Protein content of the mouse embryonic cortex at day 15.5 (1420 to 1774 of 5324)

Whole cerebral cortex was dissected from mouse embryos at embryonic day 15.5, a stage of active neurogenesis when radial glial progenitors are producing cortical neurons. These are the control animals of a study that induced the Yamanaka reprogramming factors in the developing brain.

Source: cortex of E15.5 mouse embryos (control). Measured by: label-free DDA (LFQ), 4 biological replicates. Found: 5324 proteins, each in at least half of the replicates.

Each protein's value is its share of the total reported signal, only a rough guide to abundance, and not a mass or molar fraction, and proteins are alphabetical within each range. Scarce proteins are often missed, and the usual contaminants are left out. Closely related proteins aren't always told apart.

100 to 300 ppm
- Aarsd1
- Actl6b
- Ago1
- Ahcyl1
- Akap8
- Apool
- Appl1
- Arhgap1
- Bcat1
- Brk1
- Cand2
- Cdc5l
- Champ1
- Cope
- Cracd
- Csk
- Cstf1
- Ctc1
- Dnaja3
- Drg1
- Ehbp1
- Eif2a
- Elavl3
- Epb41
- Epb41l3
- Gps1
- Gpsm1
- Hccs
- Hdac1
- Irf2bpl
- Itsn1
- Kif2a
- Lig1
- Mapk3
- Mcam
- Mcrip1
- Metap2
- Mpped2
- Mri1
- Mtrf1
- Mtx2
- Naa25
- Napa
- Ncaph
- Ndrg1
- Ndufa5
- Ndufb7
- Ndufs2
- Ndufs5
- Ndufv3
- Nfasc
- Nipsnap2
- Nlgn3
- Nrdc
- Nt5dc2
- Nup155
- Nup43
- Panx1
- Pbdc1
- Pcca
- Pcp4
- Pds5b
- Polr2c
- Ppm1b
- Ppp1cb
- Ppp2r5e
- Ppp6r3
- Prkacb
- Prpf40a
- Psap
- Ptpn11
- Qdpr
- Rab8a
- Rad51
- Rae1
- Rbm25
- Rcc1
- Rimoc1
- Rnf20
- Rnpep
- Sar1b
- Scrib
- Sf3b4
- Sf3b5
- Sf3b6
- Shroom2
- Smu1
- Snapin
- Spcs2
- Spr
- Srp72
- Ssr4
- Stx1b
- Stx7
- Suclg1
- Tagln2
- Tcof1
- Terf2
- Tle3
- Tma7
- Tnpo3
- Tomm22
- Tpm1
- Tsg101
- Upf1
- Vps28
- Vps4a
- Vps52
- Vrk1
- Znrd2

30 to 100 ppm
- Abcb7
- Acadm
- Acsf2
- Actr10
- Adi1
- Adrm1
- Adss2
- Aip
- Akr1e2
- Akt3
- Anapc2
- Angel2
- Anxa5
- Ap1g1
- Ap3b2
- Ap3s1
- Apoo
- Arid1a
- Arl1
- Asrgl1
- Atad3a
- Atp1b3
- Bcl2l13
- Bin1
- Blvrb
- Brd2
- Bri3bp
- Bud31
- Calcoco1
- Camlg
- Capn2
- Ccdc6
- Cdk2
- Chchd6
- Chmp1b1/Chmp1b2
- Cisd2
- Clpx
- Cnot9
- Crabp2
- Csnk1e
- Csnk2b
- Csrp2
- Ctnnbl1
- Ctnnd2
- Cul1
- Cul5
- Cyp51a1
- Cyrib
- Dcaf7
- Dctpp1
- Denr
- Dhrs4
- Dhx36
- Dnajb11
- Dnajc7
- Dtymk
- Eea1
- Emc1
- Ensa
- Eps15l1
- Erlin2
- Exosc3
- Fads1
- Fam114a2
- Fam162a
- Fgb
- Fkbp8
- Flii
- Fxr2
- Gapvd1
- Gatad2b
- Gclm
- Gdap1l1
- Git1
- Gm14295
- Gm21992
- Gnl1
- Grhpr
- Gsk3a
- Gsr
- Gstm5
- Hat1
- Hdgfl2
- Hectd4
- Hgs
- Hmgcl
- Hsbp1
- Htatsf1
- Idh3g
- Inpp5f
- Iqgap1
- Irf2bp1
- Irgq
- Ist1
- Itpk1
- Lage3
- Lancl1
- Lgalsl
- Llgl1
- Lsm14b
- Lsm7
- Luc7l
- Ly6h
- Lypla1
- Map2k4
- Mat2b
- Mcmbp
- Meis2/Meis1
- Mettl3
- Mmut
- Mpi
- Mt2
- Mtch1
- Myh11
- Myo18a
- Myo18b
- Naa10
- Nckap1
- Ndufa3
- Ndufa7
- Ndufb3
- Ndufb9
- Nefl
- Nefm
- Nfyb
- Nit2
- Nos1
- Nploc4
- Nrcam
- Nsd1
- Nt5c3b
- Nudcd3
- Nudt3
- Nudt5
- Nup62
- Osbp
- Pacs1
- Paip2
- Pak3
- Palm
- Pcyt1a
- Pdxp
- Pelp1
- Pex14
- Pfkm
- Pgm1
- Pgm2
- Pgm3
- Phf6
- Pin4
- Plaa
- Plxna2
- Pnn
- Polr1e
- Polr2b
- Polr2m
- Pou3f3/Pou3f4
- Ppil1
- Ppm1a
- Ppm1e
- Ppp1r1a
- Ppp1r8
- Ppp3cb
- Pqbp1
- Prmt5
- Ptk2
- Ptpn23
- Ptprz1
- Pym1
- Qrich1
- Rab5a
- Rbfox2
- Rbmxl1
- Rbp1
- Rbx1
- Rheb
- Rnaseh2a
- Rnf40
- Rpa1
- Rwdd1
- Samm50
- Scamp1
- Sec11a
- Sec23b
- Sec61b
- Slc25a11
- Slc25a22
- Slc2a1
- Slirp
- Smap1
- Smarcd3
- Snap25
- Sncb
- Snrpc
- Snw1
- Snx1
- Src
- Srrm1
- Ssbp1
- Stk24
- Strn3
- Strn4
- Sumo3
- Supt5h
- Supt6h
- Syn1
- Syne2
- Tacc2
- Tbcd
- Timm10
- Timm50
- Timm8b
- Timm9
- Tmed7
- Tmem43
- Tmod3
- Tmx3
- Tnik
- Tor1aip1
- Trp53i11
- Tsen34
- Tsfm
- Tuba4a
- Tubg1/Tubg2
- Uba5
- Ube2a
- Ube2g1
- Ubl4a
- Ubr3
- Usp9x
- Vcan
- Vps26b
- Vps37b
- Wasf1
- Wbp11
- Wbp2
- Wdr11
- Wtap
- Xpnpep1
- Ythdf2
- Ythdf3
- Yy1
- Znf24
- Znf428
- Zranb2